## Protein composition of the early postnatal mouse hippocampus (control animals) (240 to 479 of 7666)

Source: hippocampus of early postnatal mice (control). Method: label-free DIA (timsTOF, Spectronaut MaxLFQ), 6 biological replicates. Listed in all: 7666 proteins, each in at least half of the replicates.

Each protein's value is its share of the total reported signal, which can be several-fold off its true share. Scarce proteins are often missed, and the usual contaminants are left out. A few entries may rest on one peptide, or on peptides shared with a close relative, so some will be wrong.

240. Tnr, Tenascin-R [Q8BYI9]	0.081%
241. Cox4i1, Cytochrome c oxidase subunit 4 isoform 1, mitochondrial [P19783]	0.08%
242. Mif, Macrophage migration inhibitory factor [P34884]	0.08%
243. Septin7, Septin [E9Q1G8]	0.08%
244. Acly, ATP-citrate synthase [Q91V92]	0.08%
245. Ppa1, Inorganic pyrophosphatase [Q9D819]	0.079%
246. Cct2, T-complex protein 1 subunit beta [P80314]	0.079%
247. Idh1, Isocitrate dehydrogenase [NADP] cytoplasmic [O88844]	0.079%
248. H1-3, Histone H1.3 [P43277]	0.078%
249. Ndufs3, NADH dehydrogenase [ubiquinone] iron-sulfur protein 3, mitochondrial [Q9DCT2]	0.078%
250. Rpl4, Large ribosomal subunit protein uL4 [Q9D8E6]	0.077%
251. Pfkm, ATP-dependent 6-phosphofructokinase, muscle type [P47857]	0.077%
252. Aldh1l1, Cytosolic 10-formyltetrahydrofolate dehydrogenase [Q8R0Y6]	0.077%
253. Tf, Serotransferrin [Q921I1]	0.077%
254. Cox6b1, Cytochrome c oxidase subunit 6B1 [P56391]	0.076%
255. Syngap1, Ras/Rap GTPase-activating protein SynGAP [F6SEU4]	0.076%
256. Rplp0, Large ribosomal subunit protein uL10 [P14869]	0.075%
257. Plcb1, 1-phosphatidylinositol 4,5-bisphosphate phosphodiesterase beta-1 [Q9Z1B3]	0.075%
258. Aldh2, Aldehyde dehydrogenase, mitochondrial [P47738]	0.075%
259. Pfn2, Profilin-2 [Q9JJV2]	0.075%
260. Nptn, Neuroplastin [P97300]	0.074%
261. Arhgdia, Rho GDP-dissociation inhibitor 1 [Q99PT1]	0.074%
262. Napg, Gamma-soluble NSF attachment protein [Q9CWZ7]	0.074%
263. Epb41l3, Band 4.1-like protein 3 [D0VYV6]	0.073%
264. Capza2, F-actin-capping protein subunit alpha-2 [P47754]	0.073%
265. Gnb1, Guanine nucleotide-binding protein G(I)/G(S)/G(T) subunit beta-1 [P62874]	0.073%
266. Prdx3, Thioredoxin-dependent peroxide reductase, mitochondrial [P20108]	0.072%
267. Napb, Beta-soluble NSF attachment protein [P28663]	0.072%
268. Ndrg2, Protein NDRG2 [Q9QYG0]	0.071%
269. Opa1, Dynamin-like GTPase OPA1, mitochondrial [P58281]	0.07%
270. Hnrnpl, Heterogeneous nuclear ribonucleoprotein L [G5E924]	0.07%
271. Lrpprc, Leucine-rich PPR motif-containing protein, mitochondrial [Q6PB66]	0.07%
272. Cct7, T-complex protein 1 subunit eta [P80313]	0.07%
273. Septin11, Septin-11 [Q8C1B7]	0.07%
274. Rab3a, Ras-related protein Rab-3A [P63011]	0.07%
275. Atp5mf, ATP synthase F(0) complex subunit f, mitochondrial [P56135]	0.07%
276. Aldh5a1, Succinate-semialdehyde dehydrogenase, mitochondrial [Q8BWF0]	0.07%
277. Slc25a22, Mitochondrial glutamate carrier 1 [Q9D6M3]	0.069%
278. Cct5, T-complex protein 1 subunit epsilon [P80316]	0.069%
279. Pcbp2, Poly(rC)-binding protein 2 [Q61990]	0.069%
280. Atp5me, ATP synthase F(0) complex subunit e, mitochondrial [Q06185]	0.069%
281. Cmpk1, UMP-CMP kinase [Q9DBP5]	0.069%
282. Cox5b, Cytochrome c oxidase subunit 5B, mitochondrial [P19536]	0.069%
283. Nckap1, Nck-associated protein 1 [P28660]	0.068%
284. Gls, Glutaminase kidney isoform, mitochondrial [D3Z7P3]	0.068%
285. Prep, Prolyl endopeptidase [Q9QUR6]	0.068%
286. Stmn1, Stathmin [P54227]	0.068%
287. Pygm, Glycogen phosphorylase, muscle form [Q9WUB3]	0.068%
288. Sdhb, Succinate dehydrogenase [ubiquinone] iron-sulfur subunit, mitochondrial [Q9CQA3]	0.068%
289. Hnrnph2, Heterogeneous nuclear ribonucleoprotein H2 [P70333]	0.068%
290. Ppp1cc, Serine/threonine-protein phosphatase PP1-gamma catalytic subunit [P63087]	0.068%
291. Arpc4, Actin-related protein 2/3 complex subunit 4 [P59999]	0.067%
292. Cadps, Calcium-dependent secretion activator 1 [Q80TJ1]	0.067%
293. Ppp3r1, Calcineurin subunit B type 1 [Q63810]	0.067%
294. Rab5c, Ras-related protein Rab-5C [P35278]	0.067%
295. Bsg, Basigin [P18572]	0.067%
296. Cycs, Cytochrome c, somatic [P62897]	0.067%
297. Phb1, Prohibitin 1 [P67778]	0.067%
298. Kif5c, Kinesin heavy chain isoform 5C [P28738]	0.066%
299. Hspa2, Heat shock-related 70 kDa protein 2 [P17156]	0.066%
300. Cct4, T-complex protein 1 subunit delta [P80315]	0.065%
301. Otub1, Ubiquitin thioesterase OTUB1 [Q7TQI3]	0.065%
302. Coro1a, Coronin-1A [O89053]	0.064%
303. Dbi, Acyl-CoA-binding protein [P31786]	0.064%
304. Tln2, Talin-2 [A0A1L1SQ51]	0.064%
305. Pfkp, ATP-dependent 6-phosphofructokinase, platelet type [Q9WUA3]	0.064%
306. Hnrnpd, Heterogeneous nuclear ribonucleoprotein D0 [Q60668]	0.064%
307. Actr2, Actin-related protein 2 [P61161]	0.063%
308. Sncb, Beta-synuclein [Q91ZZ3]	0.063%
309. Hnrnpc, Heterogeneous nuclear ribonucleoproteins C1/C2 [Q9Z204]	0.063%
310. Gprin1, G protein-regulated inducer of neurite outgrowth 1 [Q3UNH4]	0.063%
311. Dpp6, Dipeptidyl aminopeptidase-like protein 6 [Q5U4C2]	0.063%
312. Gpm6b, Neuronal membrane glycoprotein M6-b [P35803]	0.063%
313. Ddah1, N(G),N(G)-dimethylarginine dimethylaminohydrolase 1 [Q9CWS0]	0.063%
314. Ran, GTP-binding nuclear protein Ran [P62827]	0.063%
315. Ank3, Ankyrin-3 [S4R2K9]	0.063%
316. Phb2, Prohibitin-2 [O35129]	0.063%
317. Atp5f1c, ATP synthase F(1) complex subunit gamma, mitochondrial [Q91VR2]	0.062%
318. Capzb, F-actin-capping protein subunit beta [A2AMW0]	0.062%
319. Cct6a, T-complex protein 1 subunit zeta [P80317]	0.062%
320. Septin5, Septin-5 [Q9Z2Q6]	0.062%
321. Tpp2, Tripeptidyl-peptidase 2 [Q64514]	0.062%
322. Cdc42, Cell division control protein 42 homolog [P60766]	0.062%
323. Fabp5, Fatty acid-binding protein 5 [Q05816]	0.061%
324. Ndufv1, NADH dehydrogenase [ubiquinone] flavoprotein 1, mitochondrial [Q91YT0]	0.061%
325. Gria2, Glutamate receptor [G5E8H1]	0.061%
326. Ina, Alpha-internexin [P46660]	0.061%
327. Bcan, Brevican core protein [Q61361]	0.061%
328. Ncl, Nucleolin [P09405]	0.061%
329. Dstn, Destrin [Q9R0P5]	0.061%
330. Napa, Alpha-soluble NSF attachment protein [Q9DB05]	0.06%
331. Mtcl2, Microtubule cross-linking factor 2 [E1U8D0]	0.059%
332. Rab6b, Ras-related protein Rab-6B [P61294]	0.059%
333. Hnrnpr, Heterogeneous nuclear ribonucleoprotein R [Q8VHM5]	0.059%
334. Mtco2, Cytochrome c oxidase subunit 2 [P00405]	0.059%
335. Rps4x, Small ribosomal subunit protein eS4 [P62702]	0.059%
336. Dlg2, Disks large homolog 2 [A0A338P6J0]	0.059%
337. Bsn, Protein bassoon [O88737]	0.058%
338. Bin1, Myc box-dependent-interacting protein 1 [O08539]	0.058%
339. Hba-a1, Alpha globin 1 [Q91VB8]	0.058%
340. Tufm, Elongation factor Tu, mitochondrial [Q8BFR5]	0.058%
341. Usp9x, Ubiquitin carboxyl-terminal hydrolase 9X [P70398]	0.058%
342. Rpl7, Large ribosomal subunit protein uL30 [P14148]	0.057%
343. Ppp2r2a, Serine/threonine-protein phosphatase 2A 55 kDa regulatory subunit B alpha isoform [Q6P1F6]	0.057%
344. Syt5, Synaptotagmin-5 [Q9R0N5]	0.057%
345. Atp5pb, ATP synthase peripheral stalk subunit b, mitochondrial [Q9CQQ7]	0.057%
346. Ehd3, EH domain-containing protein 3 [Q9QXY6]	0.057%
347. Rps8, Small ribosomal subunit protein eS8 [P62242]	0.057%
348. Rps9, Small ribosomal subunit protein uS4 [Q6ZWN5]	0.057%
349. Pfkl, ATP-dependent 6-phosphofructokinase, liver type [P12382]	0.057%
350. Dlg4, Disks large homolog 4 [Q62108]	0.057%
351. Rtn1, Reticulon [Q7M6W1]	0.056%
352. Kpnb1, Importin subunit beta-1 [P70168]	0.056%
353. Dctn1, Dynactin subunit 1 [E9Q586]	0.056%
354. Rpn1, Dolichyl-diphosphooligosaccharide--protein glycosyltransferase subunit 1 [Q91YQ5]	0.056%
355. Ap3b2, AP-3 complex subunit beta-2 [Q9JME5]	0.056%
356. Ddx1, ATP-dependent RNA helicase DDX1 [Q91VR5]	0.056%
357. Cacna2d1, Voltage-dependent calcium channel subunit alpha-2/delta-1 [O08532]	0.055%
358. Rpl6, Large ribosomal subunit protein eL6 [P47911]	0.055%
359. Sh3d21, SH3 domain-containing protein 21 [Q7TSG5]	0.055%
360. Phgdh, D-3-phosphoglycerate dehydrogenase [Q61753]	0.055%
361. Atp2b2, Plasma membrane calcium-transporting ATPase 2 [Q9R0K7]	0.055%
362. Rpl27a, Large ribosomal subunit protein uL15 [P14115]	0.055%
363. Map4, Microtubule-associated protein 4 [P27546]	0.055%
364. Uqcrb, Cytochrome b-c1 complex subunit 7 [Q9D855]	0.055%
365. Uqcrfs1, Cytochrome b-c1 complex subunit Rieske, mitochondrial [Q9CR68]	0.054%
366. Dync1li1, Cytoplasmic dynein 1 light intermediate chain 1 [Q8R1Q8]	0.054%
367. Cpne5, Copine-5 [Q8JZW4]	0.053%
368. Ywhab, 14-3-3 protein beta/alpha [Q9CQV8]	0.053%
369. Rtn3, Reticulon-3 [Q9ES97]	0.053%
370. Scrn1, Secernin-1 [Q9CZC8]	0.053%
371. Fabp7, Fatty acid-binding protein, brain [P51880]	0.053%
372. Sod1, Superoxide dismutase [Cu-Zn] [P08228]	0.053%
373. Fh, Fumarate hydratase, mitochondrial [P97807]	0.053%
374. Eif3a, Eukaryotic translation initiation factor 3 subunit A [P23116]	0.053%
375. Dhx9, DEAH box protein 9 [E9QNN1]	0.053%
376. Ddx3x, ATP-dependent RNA helicase DDX3X [Q62167]	0.053%
377. Pclo, Protein piccolo [Q9QYX7]	0.053%
378. Txn, Thioredoxin [P10639]	0.053%
379. Tpm1, Tropomyosin alpha-1 chain [P58771]	0.053%
380. Rhoa, Transforming protein RhoA [Q9QUI0]	0.053%
381. Pgm2l1, Glucose 1,6-bisphosphate synthase [Q8CAA7]	0.053%
382. Vps35, Vacuolar protein sorting-associated protein 35 [Q9EQH3]	0.053%
383. Vdac3, Non-selective voltage-gated ion channel VDAC3 [Q60931]	0.052%
384. Cnrip1, CB1 cannabinoid receptor-interacting protein 1 [Q5M8N0]	0.052%
385. Pafah1b1, Platelet-activating factor acetylhydrolase IB subunit beta [P63005]	0.052%
386. Vamp2, Vesicle-associated membrane protein 2 [P63044]	0.052%
387. Ppib, Peptidyl-prolyl cis-trans isomerase B [P24369]	0.052%
388. Tubb4a, Tubulin beta-4A chain [Q9D6F9]	0.052%
389. Psap, Prosaposin [Q61207]	0.052%
390. Rps3a, Small ribosomal subunit protein eS1 [P97351]	0.052%
391. Cyfip2, Cytoplasmic FMR1-interacting protein 2 [Q5SQX6]	0.052%
392. Gm20431, Predicted gene 20431 [E9PY39]	0.051%
393. Nbea, Neurobeachin [Q9EPN1]	0.051%
394. Aars1, Alanine--tRNA ligase, cytoplasmic [Q8BGQ7]	0.051%
395. Gap43, Neuromodulin [P06837]	0.051%
396. Yars, Tyrosine--tRNA ligase [A2A7S7]	0.051%
397. Idh3b, Isocitrate dehydrogenase [Q91VA7]	0.051%
398. Canx, Calnexin [P35564]	0.051%
399. Cbr1, Carbonyl reductase [NADPH] 1 [P48758]	0.051%
400. Nfasc, Neurofascin [A0A087WPX3]	0.051%
401. Ncald, Neurocalcin-delta [Q91X97]	0.051%
402. Rufy3, Protein RUFY3 [A0A0G2JFT8]	0.051%
403. Pdia6, Protein disulfide-isomerase A6 [Q3TML0]	0.05%
404. Clasp2, CLIP-associating protein 2 [Q8BRT1]	0.05%
405. Hnrnpm, Heterogeneous nuclear ribonucleoprotein M [Q9D0E1]	0.05%
406. Snd1, Staphylococcal nuclease domain-containing protein 1 [Q78PY7]	0.05%
407. Cyfip1, Cytoplasmic FMR1-interacting protein 1 [Q7TMB8]	0.05%
408. Psmc2, 26S proteasome regulatory subunit 7 [P46471]	0.05%
409. Opcml, Opioid-binding protein/cell adhesion molecule-like [Q6DFY2]	0.05%
410. Actr1b, Beta-centractin [Q8R5C5]	0.049%
411. Rplp2, Large ribosomal subunit protein P2 [P99027]	0.049%
412. Arpc2, Actin-related protein 2/3 complex subunit 2 [Q9CVB6]	0.049%
413. Septin3, Neuronal-specific septin-3 [Q9Z1S5]	0.049%
414. Atp6v1h, V-type proton ATPase subunit H [Q8BVE3]	0.049%
415. Thop1, Thimet oligopeptidase [Q8C1A5]	0.049%
416. Ndufa10, NADH dehydrogenase [ubiquinone] 1 alpha subcomplex subunit 10, mitochondrial [Q99LC3]	0.049%
417. Rab1b, Ras-related protein Rab-1B [Q9D1G1]	0.049%
418. Fkbp1a, Peptidyl-prolyl cis-trans isomerase FKBP1A [P26883]	0.049%
419. Sirpa, Tyrosine-protein phosphatase non-receptor type substrate 1 [P97797]	0.049%
420. Pgrmc1, Membrane-associated progesterone receptor component 1 [O55022]	0.049%
421. Sv2a, Synaptic vesicle glycoprotein 2A [Q9JIS5]	0.048%
422. Apoe, Apolipoprotein E [P08226]	0.048%
423. Kif2a, Kinesin-like protein KIF2A [P28740]	0.048%
424. Pcbp1, Poly(rC)-binding protein 1 [P60335]	0.048%
425. Pcx, Pyruvate carboxylase [E9QPD7]	0.048%
426. Aak1, AP2-associated protein kinase 1 [Q3UHJ0]	0.048%
427. Rps12, Small ribosomal subunit protein eS12 [P63323]	0.048%
428. Ddx39b, Spliceosome RNA helicase Ddx39b [Q9Z1N5]	0.048%
429. Hspa4l, Heat shock 70 kDa protein 4L [P48722]	0.048%
430. Sfxn3, Sideroflexin-3 [Q91V61]	0.047%
431. Hint1, Adenosine 5'-monophosphoramidase HINT1 [P70349]	0.047%
432. Hadhb, Trifunctional enzyme subunit beta, mitochondrial [Q99JY0]	0.047%
433. Nrxn1, Neurexin-1 [Q9CS84]	0.047%
434. Dld, Dihydrolipoyl dehydrogenase, mitochondrial [O08749]	0.047%
435. Cadm1, Cell adhesion molecule 1 [E0CY16]	0.047%
436. Atp5pf, ATP synthase peripheral stalk subunit F6, mitochondrial [P97450]	0.047%
437. Rps19, Small ribosomal subunit protein eS19 [Q9CZX8]	0.047%
438. Eef1d, Elongation factor 1-delta [A0A0R4J1E2]	0.047%
439. Rpl12, Large ribosomal subunit protein uL11 [P35979]	0.047%
440. Ctnna2, Alpha N-catenin [E0CXB9]	0.047%
441. Gstm1, Glutathione S-transferase Mu 1 [P10649]	0.046%
442. Tpm3, Tropomyosin alpha-3 chain [E9Q7Q3]	0.046%
443. Icam5, Intercellular adhesion molecule 5 [Q60625]	0.046%
444. Ak1, Adenylate kinase isoenzyme 1 [Q9R0Y5]	0.046%
445. Sars, Seryl-tRNA synthetase [Q8C483]	0.046%
446. Ntm, Neurotrimin [Q99PJ0]	0.046%
447. Ddb1, DNA damage-binding protein 1 [Q3U1J4]	0.046%
448. Pcdh1, Protocadherin 1 [F7BJK1]	0.046%
449. Klc1, Kinesin light chain [A0A5F8MPZ2]	0.046%
450. Plxna4, Plexin-A4 [Q80UG2]	0.046%
451. Ctnnb1, Catenin beta-1 [Q02248]	0.046%
452. Capza1, F-actin-capping protein subunit alpha [Q5RKN9]	0.045%
453. Wdr7, WD repeat-containing protein 7 [Q920I9]	0.045%
454. Copa, Coatomer subunit alpha [Q8CIE6]	0.045%
455. Gphn, Molybdopterin molybdenumtransferase [A0JNY3]	0.045%
456. Vat1, Synaptic vesicle membrane protein VAT-1 homolog [Q62465]	0.045%
457. Ndufa9, NADH dehydrogenase [ubiquinone] 1 alpha subcomplex subunit 9, mitochondrial [Q9DC69]	0.045%
458. Cyc1, Cytochrome c1, heme protein, mitochondrial [Q9D0M3]	0.045%
459. Add2, Beta-adducin [Q9QYB8]	0.045%
460. Gpd1l, Glycerol-3-phosphate dehydrogenase 1-like protein [Q3ULJ0]	0.045%
461. Pgls, 6-phosphogluconolactonase [Q9CQ60]	0.045%
462. Rpl7a, Large ribosomal subunit protein eL8 [P12970]	0.045%
463. Hnrnpf, Heterogeneous nuclear ribonucleoprotein F [Q9Z2X1]	0.045%
464. Dnajc6, Auxilin [Q80TZ3]	0.044%
465. Ppm1e, Protein phosphatase 1E [Q80TL0]	0.044%
466. Ndufs2, NADH dehydrogenase [ubiquinone] iron-sulfur protein 2, mitochondrial [Q91WD5]	0.044%
467. Sv2b, Synaptic vesicle glycoprotein 2B [Q8BG39]	0.044%
468. Rps25, Small ribosomal subunit protein eS25 [P62852]	0.044%
469. Myo18a, Myo18a protein [B2RRE2]	0.044%
470. Vars1, Valine--tRNA ligase [Q9Z1Q9]	0.044%
471. Arhgef2, Rho guanine nucleotide exchange factor 2 [Q60875]	0.044%
472. Mapre3, Microtubule-associated protein RP/EB family member 3 [D3Z6G3]	0.044%
473. Pafah1b2, Platelet-activating factor acetylhydrolase IB subunit alpha2 [Q61206]	0.044%
474. Ckap5, Cytoskeleton-associated protein 5 [A0A0R4J0K2]	0.044%
475. Psmd2, 26S proteasome non-ATPase regulatory subunit 2 [Q8VDM4]	0.044%
476. Ubr4, E3 ubiquitin-protein ligase UBR4 [A2AN08]	0.044%
477. Dars1, Aspartate--tRNA ligase, cytoplasmic [Q922B2]	0.044%
478. Ak5, Adenylate kinase isoenzyme 5 [Q920P5]	0.044%
479. Ganab, Neutral alpha-glucosidase AB [Q8BHN3]	0.044%